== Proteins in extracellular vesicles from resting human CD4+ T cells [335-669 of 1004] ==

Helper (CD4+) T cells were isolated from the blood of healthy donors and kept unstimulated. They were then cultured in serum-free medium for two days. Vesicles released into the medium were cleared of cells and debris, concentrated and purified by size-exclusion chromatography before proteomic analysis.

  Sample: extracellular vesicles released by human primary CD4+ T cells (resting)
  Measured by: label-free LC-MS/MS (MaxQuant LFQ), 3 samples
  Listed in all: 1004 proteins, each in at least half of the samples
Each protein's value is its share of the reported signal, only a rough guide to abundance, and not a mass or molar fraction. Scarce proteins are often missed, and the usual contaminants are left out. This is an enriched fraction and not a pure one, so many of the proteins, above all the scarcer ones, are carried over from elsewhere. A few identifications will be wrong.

Rank,Gene,Description,Abundance (ppm),Detected in
335,G6PD,Glucose-6-phosphate 1-dehydrogenase,350,3/3
336,RPL26/RPL26L1,Large ribosomal subunit protein uL24,350,3/3
337,LY75,Lymphocyte antigen 75,350,3/3
338,RALA,Ras-related protein Ral-A,350,3/3
339,PA2G4,Proliferation-associated protein 2G4,340,3/3
340,EIF3B,Eukaryotic translation initiation factor 3 subunit B,340,3/3
341,SRI,Sorcin,340,3/3
342,FYN,Tyrosine-protein kinase Fyn,330,3/3
343,DHX15,ATP-dependent RNA helicase DHX15,330,3/3
344,RPL13,Large ribosomal subunit protein eL13,330,3/3
345,CAB39,Calcium-binding protein 39,330,3/3
346,RPL14,Large ribosomal subunit protein eL14,330,3/3
347,RPL12,Large ribosomal subunit protein uL11,330,3/3
348,PSMA1,Proteasome subunit alpha type-1,330,3/3
349,EIF4A3,Eukaryotic initiation factor 4A-III,320,3/3
350,RAB10,Ras-related protein Rab-10,320,3/3
351,SERPINB9,Serpin B9,320,3/3
352,ITGB7,Integrin beta-7,320,3/3
353,PRDX6,Peroxiredoxin-6,310,3/3
354,H3-7,Histone H3-7,310,2/3
355,RALB,Ras-related protein Ral-B,310,3/3
356,PARK7,Parkinson disease protein 7,310,3/3
357,LMNB1,Lamin-B1,310,3/3
358,GZMB,Granzyme B,310,3/3
359,RPS27,Small ribosomal subunit protein eS27,310,3/3
360,COPG1,Coatomer subunit gamma-1,310,3/3
361,APRT,Adenine phosphoribosyltransferase,310,3/3
362,TKT,Transketolase,310,3/3
363,FABP5,Fatty acid-binding protein 5,300,3/3
364,CPNE1,Copine-1,300,3/3
365,MCM7,DNA replication licensing factor MCM7,300,3/3
366,TMSB4X,Thymosin beta-4,300,2/3
367,AKR1B1,Aldo-keto reductase family 1 member B1,300,3/3
368,OAS1,2'-5'-oligoadenylate synthase 1,300,3/3
369,NAPA,Alpha-soluble NSF attachment protein,300,3/3
370,EIF3E,Eukaryotic translation initiation factor 3 subunit E,300,3/3
371,RPS19,Small ribosomal subunit protein eS19,290,3/3
372,SNRNP200,U5 small nuclear ribonucleoprotein 200 kDa helicase,290,3/3
373,ISG15,Ubiquitin-like protein ISG15,290,3/3
374,PRDX2,Peroxiredoxin-2,290,3/3
375,PSMA5,Proteasome subunit alpha type-5,290,3/3
376,ESD,S-formylglutathione hydrolase,290,3/3
377,ARHGEF1,Rho guanine nucleotide exchange factor 1,290,3/3
378,MINK1,Misshapen-like kinase 1,280,3/3
379,TMC6,Transmembrane channel-like protein 6,280,3/3
380,RPL10,Ribosomal protein L10,280,3/3
381,RPL27A,Large ribosomal subunit protein uL15,280,3/3
382,CNDP2,Cytosolic non-specific dipeptidase,280,3/3
383,STXBP3,Syntaxin-binding protein 3,280,3/3
384,SAMHD1,Deoxynucleoside triphosphate triphosphohydrolase SAMHD1,280,3/3
385,PSMA6,Proteasome subunit alpha type-6,280,3/3
386,PCBP1,Poly(rC)-binding protein 1,270,3/3
387,TUBB8,Tubulin beta-8 chain,270,2/3
388,PLSCR3,Phospholipid scramblase 3,270,3/3
389,CPNE3,Copine-3,270,3/3
390,INS/INS-IGF2,Insulin,270,3/3
391,SRGN,Serglycin,260,2/3
392,RPL35A,Large ribosomal subunit protein eL33,260,3/3
393,LSR,Lipolysis-stimulated lipoprotein receptor,260,3/3
394,STX4,Syntaxin-4,260,3/3
395,HCLS1,Hematopoietic lineage cell-specific protein,260,2/3
396,MDH1,"Malate dehydrogenase, cytoplasmic",260,3/3
397,UBE2N/UBE2NL,Ubiquitin-conjugating enzyme E2 N,260,3/3
398,DDX3X,ATP-dependent RNA helicase DDX3X,260,3/3
399,COPB1,Coatomer subunit beta,260,3/3
400,RHOF,Rho-related GTP-binding protein RhoF,260,3/3
401,SLC16A3,Monocarboxylate transporter 4,260,3/3
402,CORO7,Coronin-7,260,3/3
403,TWF2,Twinfilin-2,250,3/3
404,KARS1,Lysine--tRNA ligase,250,3/3
405,RBBP4,Histone-binding protein RBBP4,250,3/3
406,GBP5,Guanylate-binding protein 5,250,3/3
407,SRSF1,Serine/arginine-rich splicing factor 1,250,3/3
408,DIAPH1,Protein diaphanous homolog 1,250,3/3
409,IL16,Pro-interleukin-16,250,3/3
410,DOCK2,Dedicator of cytokinesis protein 2,250,3/3
411,GNA13,Guanine nucleotide-binding protein subunit alpha-13,250,3/3
412,RAP1A,Ras-related protein Rap-1A,250,3/3
413,BUB3,Mitotic checkpoint protein BUB3,250,3/3
414,PDCD6,Programmed cell death protein 6,250,3/3
415,PFKP,"ATP-dependent 6-phosphofructokinase, platelet type",250,3/3
416,CSK,Tyrosine-protein kinase CSK,240,3/3
417,PCNA,Proliferating cell nuclear antigen,240,3/3
418,JAK1,Tyrosine-protein kinase JAK1,240,3/3
419,MCM5,DNA replication licensing factor MCM5,240,3/3
420,CAPN2,Calpain-2 catalytic subunit,240,3/3
421,RPS20,Small ribosomal subunit protein uS10,240,3/3
422,SND1,Staphylococcal nuclease domain-containing protein 1,240,3/3
423,FLOT1,Flotillin-1,240,3/3
424,HSPA4,Heat shock 70 kDa protein 4,240,3/3
425,EEF1D,Elongation factor 1-delta,240,3/3
426,PFKL,"ATP-dependent 6-phosphofructokinase, liver type",240,3/3
427,PSMD13,26S proteasome non-ATPase regulatory subunit 13,230,3/3
428,PAICS,Bifunctional phosphoribosylaminoimidazole carboxylase/phosphoribosylaminoimidazole succinocarboxamide synthetase,230,3/3
429,GRB2,Growth factor receptor-bound protein 2,230,3/3
430,RPS17,Small ribosomal subunit protein eS17,230,3/3
431,CYBB,NADPH oxidase 2,230,3/3
432,RPL22,Large ribosomal subunit protein eL22,230,3/3
433,ZAP70,Tyrosine-protein kinase ZAP-70,220,3/3
434,TRAC/TRA,T cell receptor alpha chain constant,220,3/3
435,RTCB,RNA-splicing ligase RtcB homolog,220,3/3
436,CSE1L,Exportin-2,220,3/3
437,OAS2,2'-5'-oligoadenylate synthase 2,220,3/3
438,HNRNPH1,Heterogeneous nuclear ribonucleoprotein H,220,3/3
439,RPS10,Small ribosomal subunit protein eS10,220,3/3
440,RPL21,Large ribosomal subunit protein eL21,220,3/3
441,HLA-DQA2,"HLA class II histocompatibility antigen, DQ alpha 2 chain",220,3/3
442,EVL,Ena/VASP-like protein,220,3/3
443,YBX1,Y-box-binding protein 1,220,3/3
444,CAPN1,Calpain-1 catalytic subunit,220,3/3
445,RNH1,Ribonuclease inhibitor,220,3/3
446,PSMA2,Proteasome subunit alpha type-2,220,3/3
447,RCC2,Protein RCC2,220,3/3
448,ARRDC1,Arrestin domain-containing protein 1,210,3/3
449,RPS12,Small ribosomal subunit protein eS12,210,3/3
450,ATP5F1B,"ATP synthase F(1) complex subunit beta, mitochondrial",210,3/3
451,RAB14,Ras-related protein Rab-14,210,3/3
452,IMPDH2,Inosine-5'-monophosphate dehydrogenase 2,210,3/3
453,ABCE1,ATP-binding cassette sub-family E member 1,210,3/3
454,PSMD11,26S proteasome non-ATPase regulatory subunit 11,210,3/3
455,NAP1L1,Nucleosome assembly protein 1-like 1,210,3/3
456,FAS,Tumor necrosis factor receptor superfamily member 6,210,3/3
457,NUTF2,Nuclear transport factor 2,210,3/3
458,PSMB8,Proteasome subunit beta type-8,210,3/3
459,RPL34,Large ribosomal subunit protein eL34,210,3/3
460,VPS35,Vacuolar protein sorting-associated protein 35,210,3/3
461,GIMAP4,GTPase IMAP family member 4,200,3/3
462,TBC1D10A,TBC1 domain family member 10A,200,3/3
463,RPS25,Small ribosomal subunit protein eS25,200,3/3
464,TMC8,Transmembrane channel-like protein 8,200,3/3
465,SLC44A2,Choline transporter-like protein 2,200,3/3
466,RPL17,Large ribosomal subunit protein uL22,200,3/3
467,TNFAIP3,Tumor necrosis factor alpha-induced protein 3,200,3/3
468,HSP90B1,Endoplasmin,200,3/3
469,STRAP,Serine-threonine kinase receptor-associated protein,200,3/3
470,CBR1,Carbonyl reductase [NADPH] 1,200,3/3
471,RASGRP2,RAS guanyl-releasing protein 2,200,3/3
472,PTPRA,Receptor-type tyrosine-protein phosphatase alpha,200,3/3
473,ICOS,Inducible T-cell costimulator,190,3/3
474,GSTO1,Glutathione S-transferase omega-1,190,3/3
475,ATP6V1A,V-type proton ATPase catalytic subunit A,190,3/3
476,OSTF1,Osteoclast-stimulating factor 1,190,3/3
477,RPLP1,Large ribosomal subunit protein P1,190,3/3
478,RDX,Radixin,190,3/3
479,SLC2A1,"Solute carrier family 2, facilitated glucose transporter member 1",190,3/3
480,PPP1R7,Protein phosphatase 1 regulatory subunit 7,190,3/3
481,LARS1,"Leucine--tRNA ligase, cytoplasmic",190,3/3
482,SLC16A1,Monocarboxylate transporter 1,190,3/3
483,RPS7,Small ribosomal subunit protein eS7,180,3/3
484,PABPC1,Polyadenylate-binding protein 1,180,3/3
485,MARS1,"Methionine--tRNA ligase, cytoplasmic",180,3/3
486,NAGK,N-acetyl-D-glucosamine kinase,180,3/3
487,PGM1,Phosphoglucomutase-1,180,3/3
488,SH3BGRL,Adapter SH3BGRL,180,3/3
489,HNRNPC,Heterogeneous nuclear ribonucleoproteins C1/C2,180,3/3
490,RPL28,Large ribosomal subunit protein eL28,180,2/3
491,NAMPT,Nicotinamide phosphoribosyltransferase,180,3/3
492,PSMB4,Proteasome subunit beta type-4,180,3/3
493,SF3B3,Splicing factor 3B subunit 3,180,3/3
494,PLEK,Pleckstrin,170,3/3
495,CAD,Multifunctional protein CAD,170,3/3
496,EPB41L2,Band 4.1-like protein 2,170,3/3
497,CAT,Catalase,170,3/3
498,PSMB1,Proteasome subunit beta type-1,170,3/3
499,PSMD3,26S proteasome non-ATPase regulatory subunit 3,170,3/3
500,PNP,Purine nucleoside phosphorylase,170,3/3
501,PYGB,"Glycogen phosphorylase, brain form",170,3/3
502,DOCK11,Dedicator of cytokinesis protein 11,170,3/3
503,DNM2,Dynamin-2,170,3/3
504,CLTA,Clathrin light chain A,170,3/3
505,SET/SETSIP,Protein SET,170,3/3
506,ARHGAP25,Rho GTPase-activating protein 25,170,3/3
507,PSMA4,Proteasome subunit alpha type-4,170,3/3
508,ENTPD1,Ectonucleoside triphosphate diphosphohydrolase 1,170,3/3
509,FN1,Fibronectin,170,3/3
510,IFITM2,Interferon-induced transmembrane protein 2,170,3/3
511,ACTR1A,Alpha-centractin,160,3/3
512,S100A10,Protein S100-A10,160,3/3
513,PTMA,Prothymosin alpha,160,3/3
514,GPA33,Cell surface A33 antigen,160,3/3
515,AP2B1,AP-2 complex subunit beta,160,3/3
516,DDX17,Probable ATP-dependent RNA helicase DDX17,160,3/3
517,RPL23,Large ribosomal subunit protein uL14,160,2/3
518,STK24,Serine/threonine-protein kinase 24,160,3/3
519,PTGES3,Prostaglandin E synthase 3,160,2/3
520,NPEPPS,Puromycin-sensitive aminopeptidase,160,3/3
521,INPP5D,"Phosphatidylinositol 3,4,5-trisphosphate 5-phosphatase 1",160,3/3
522,TRAT1,T-cell receptor-associated transmembrane adapter 1,160,2/3
523,BANF1,Barrier-to-autointegration factor,160,3/3
524,ALDOC,Fructose-bisphosphate aldolase C,160,3/3
525,F13A1,Coagulation factor XIII A chain,160,2/3
526,SNAP23,Synaptosomal-associated protein 23,160,3/3
527,RRM1,Ribonucleoside-diphosphate reductase large subunit,160,3/3
528,RPL10A,Large ribosomal subunit protein uL1,160,3/3
529,DBNL,Drebrin-like protein,160,3/3
530,WASF2,Actin-binding protein WASF2,150,3/3
531,RPL31,Large ribosomal subunit protein eL31,150,3/3
532,ILK,Scaffold protein ILK,150,3/3
533,PTBP1,Polypyrimidine tract-binding protein 1,150,3/3
534,PTPRJ,Receptor-type tyrosine-protein phosphatase eta,150,3/3
535,PRPF8,Pre-mRNA-processing-splicing factor 8,150,3/3
536,RUVBL1,RuvB-like 1,150,3/3
537,RRAS,Ras-related protein R-Ras,150,3/3
538,RASA3,Ras GTPase-activating protein 3,150,3/3
539,OTUB1,Ubiquitin thioesterase OTUB1,150,3/3
540,VASP,Vasodilator-stimulated phosphoprotein,150,3/3
541,UGP2,UTP--glucose-1-phosphate uridylyltransferase,150,3/3
542,SF3B1,Splicing factor 3B subunit 1,150,3/3
543,CAPG,Macrophage-capping protein,150,3/3
544,ABRACL,Costars family protein ABRACL,150,3/3
545,STAT3,Signal transducer and activator of transcription 3,140,3/3
546,ACTL6A,Actin-like protein 6A,140,2/3
547,GZMA,Granzyme A,140,3/3
548,PSMC4,26S proteasome regulatory subunit 6B,140,3/3
549,EIF3D,Eukaryotic translation initiation factor 3 subunit D,140,3/3
550,CSTB,Cystatin-B,140,3/3
551,CD74,HLA class II histocompatibility antigen gamma chain,140,2/3
552,RPS24,Small ribosomal subunit protein eS24,140,3/3
553,ACSL4,Long-chain-fatty-acid--CoA ligase 4,140,3/3
554,ESYT1,Extended synaptotagmin-1,140,3/3
555,PSMD6,26S proteasome non-ATPase regulatory subunit 6,140,3/3
556,RPS28,Small ribosomal subunit protein eS28,140,3/3
557,SELL,L-selectin,140,3/3
558,RPL19,Large ribosomal subunit protein eL19,140,2/3
559,ILF2,Interleukin enhancer-binding factor 2,140,3/3
560,MYO1F,Unconventional myosin-If,140,3/3
561,TES,Testin,140,3/3
562,EIF4A2,Eukaryotic initiation factor 4A-II,140,3/3
563,LAT,Linker for activation of T-cells family member 1,140,3/3
564,EIF2S1,Eukaryotic translation initiation factor 2 subunit 1,140,3/3
565,KCNAB2,Voltage-gated potassium channel subunit beta-2,140,3/3
566,RRAS2,Ras-related protein R-Ras2,130,3/3
567,EFTUD2,116 kDa U5 small nuclear ribonucleoprotein component,130,3/3
568,MAPK1,Mitogen-activated protein kinase 1,130,3/3
569,STXBP2,Syntaxin-binding protein 2,130,3/3
570,CD9,CD9 antigen,130,2/3
571,BTN3A3,Butyrophilin subfamily 3 member A3,130,3/3
572,RPL24,Large ribosomal subunit protein eL24,130,3/3
573,PLCG2,"1-phosphatidylinositol 4,5-bisphosphate phosphodiesterase gamma-2",130,3/3
574,RPA1,Replication protein A 70 kDa DNA-binding subunit,130,3/3
575,PSMC5,26S proteasome regulatory subunit 8,130,3/3
576,CAPNS1,Calpain small subunit 1,130,3/3
577,DDX39B,Spliceosome RNA helicase DDX39B,130,3/3
578,ITGA6,Integrin alpha-6,130,3/3
579,STIP1,Stress-induced-phosphoprotein 1,130,3/3
580,HSPD1,"60 kDa heat shock protein, mitochondrial",130,3/3
581,CNN2,Calponin-2,130,3/3
582,DPYSL2,Dihydropyrimidinase-related protein 2,130,3/3
583,PDCD10,Programmed cell death protein 10,130,2/3
584,IL2RG,Cytokine receptor common subunit gamma,130,3/3
585,PAFAH1B1,Platelet-activating factor acetylhydrolase IB subunit beta,130,3/3
586,ARPC5L,Actin-related protein 2/3 complex subunit 5-like protein,130,3/3
587,ADSL,Adenylosuccinate lyase,130,3/3
588,RARS1,"Arginine--tRNA ligase, cytoplasmic",130,3/3
589,PSMC6,26S proteasome regulatory subunit 10B,130,3/3
590,DBI,Acyl-CoA-binding protein,120,2/3
591,PSMB3,Proteasome subunit beta type-3,120,3/3
592,GSR,"Glutathione reductase, mitochondrial",120,3/3
593,JAK3,Tyrosine-protein kinase JAK3,120,3/3
594,SERPINB1,Leukocyte elastase inhibitor,120,3/3
595,DDB1,DNA damage-binding protein 1,120,3/3
596,MCM3,DNA replication licensing factor MCM3,120,3/3
597,STK26,Serine/threonine-protein kinase 26,120,3/3
598,PRPS1,Ribose-phosphate pyrophosphokinase 1,120,3/3
599,MOB1B/MOB1A,MOB kinase activator 1B,120,2/3
600,PSMC2,26S proteasome regulatory subunit 7,120,3/3
601,M6PR,Cation-dependent mannose-6-phosphate receptor,120,3/3
602,FARSB,Phenylalanine--tRNA ligase beta subunit,120,3/3
603,FARSA,Phenylalanine--tRNA ligase alpha subunit,120,3/3
604,GLO1,Lactoylglutathione lyase,120,3/3
605,STMN1,Stathmin,120,3/3
606,NARS1,"Asparagine--tRNA ligase, cytoplasmic",120,3/3
607,TUBA1A/TUBA3D/TUBA3C/…,Tubulin alpha-1A chain,120,3/3
608,NAA15,"N-alpha-acetyltransferase 15, NatA auxiliary subunit",120,3/3
609,HDAC2,Histone deacetylase 2,120,3/3
610,EIF3K,Eukaryotic translation initiation factor 3 subunit K,120,3/3
611,PRKDC,DNA-dependent protein kinase catalytic subunit,120,3/3
612,SYNCRIP,Heterogeneous nuclear ribonucleoprotein Q,110,3/3
613,PRKCB,Protein kinase C beta type,110,3/3
614,PPA1,Inorganic pyrophosphatase,110,3/3
615,GANAB,Neutral alpha-glucosidase AB,110,3/3
616,PPP1R18,Phostensin,110,3/3
617,CLDND1,Claudin domain-containing protein 1,110,3/3
618,ZC3HAV1,Zinc finger CCCH-type antiviral protein 1,110,3/3
619,THBS4,Thrombospondin-4,110,3/3
620,FLII,Protein flightless-1 homolog,110,3/3
621,EIF3H,Eukaryotic translation initiation factor 3 subunit H,110,3/3
622,RASA2,Ras GTPase-activating protein 2,110,3/3
623,PPP1CB,Serine/threonine-protein phosphatase PP1-beta catalytic subunit,110,3/3
624,HNRNPL,Heterogeneous nuclear ribonucleoprotein L,110,3/3
625,ARHGAP45,Rho GTPase-activating protein 45,110,3/3
626,MCM4,DNA replication licensing factor MCM4,110,3/3
627,ICAM2,Intercellular adhesion molecule 2,110,3/3
628,ITGA5,Integrin alpha-5,110,3/3
629,EMB,Embigin,110,3/3
630,MACROH2A1,Core histone macro-H2A.1,110,3/3
631,HNRNPM,Heterogeneous nuclear ribonucleoprotein M,110,3/3
632,RP2,Protein XRP2,110,3/3
633,DNAJA2,DnaJ homolog subfamily A member 2,110,3/3
634,UBE2L3,Ubiquitin-conjugating enzyme E2 L3,110,3/3
635,CTPS1,CTP synthase 1,110,3/3
636,F11R,Junctional adhesion molecule A,110,3/3
637,HSPH1,Heat shock protein 105 kDa,100,3/3
638,PCBP2,Poly(rC)-binding protein 2,100,3/3
639,PSMA3,Proteasome subunit alpha type-3,100,3/3
640,SLAMF1,Signaling lymphocytic activation molecule,100,2/3
641,PECAM1,Platelet endothelial cell adhesion molecule,100,3/3
642,RAB2A,Ras-related protein Rab-2A,100,3/3
643,PSMB2,Proteasome subunit beta type-2,100,3/3
644,SRM,Spermidine synthase,100,3/3
645,ASNS,Asparagine synthetase [glutamine-hydrolyzing],100,3/3
646,MOB3A,MOB kinase activator 3A,100,3/3
647,NAP1L4,Nucleosome assembly protein 1-like 4,100,3/3
648,IST1,IST1 homolog,100,3/3
649,NMT1,Glycylpeptide N-tetradecanoyltransferase 1,100,3/3
650,PSMD1,26S proteasome non-ATPase regulatory subunit 1,100,3/3
651,ADA,Adenosine deaminase,100,3/3
652,LIME1,Lck-interacting transmembrane adapter 1,100,3/3
653,HNRNPA3,Heterogeneous nuclear ribonucleoprotein A3,100,3/3
654,FTH1,Ferritin heavy chain,100,3/3
655,CD19,B-lymphocyte antigen CD19,100,3/3
656,CD28,T-cell-specific surface glycoprotein CD28,100,2/3
657,IDH1,Isocitrate dehydrogenase [NADP] cytoplasmic,100,3/3
658,RGS19,Regulator of G-protein signaling 19,99,3/3
659,PSMC1,26S proteasome regulatory subunit 4,98,3/3
660,PPP2R2A,Serine/threonine-protein phosphatase 2A 55 kDa regulatory subunit B alpha isoform,98,3/3
661,AKR1A1,Aldo-keto reductase family 1 member A1,98,3/3
662,EFHD2,EF-hand domain-containing protein D2,98,3/3
663,CD226,CD226 antigen,97,3/3
664,IPO7,Importin-7,97,3/3
665,H1-3,Histone H1.3,97,2/3
666,PSMD7,26S proteasome non-ATPase regulatory subunit 7,96,3/3
667,UBE2D2/UBE2D3,Ubiquitin-conjugating enzyme E2 D2,96,3/3
668,CS,"Citrate synthase, mitochondrial",96,3/3
669,ERBIN,Erbin,95,3/3